## Francisella tularensis plsY – Glycerol-3-phosphate acyltransferase

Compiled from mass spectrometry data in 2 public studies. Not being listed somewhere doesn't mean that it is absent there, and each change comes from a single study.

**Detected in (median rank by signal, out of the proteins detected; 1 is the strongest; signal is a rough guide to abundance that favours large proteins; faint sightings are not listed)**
• cultured cells [#320 of 1300 (1 study)]

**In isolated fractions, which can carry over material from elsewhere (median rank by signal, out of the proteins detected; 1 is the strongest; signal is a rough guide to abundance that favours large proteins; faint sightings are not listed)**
• cultured cells, membranes [#300 of 1100 (1 study)]

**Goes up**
• lpxD1 null mutant vs wild type, both at 18 °C, in membrane-enriched fraction of Francisella tularensis subsp. novicida U112 cultures: 1.7x (n=3)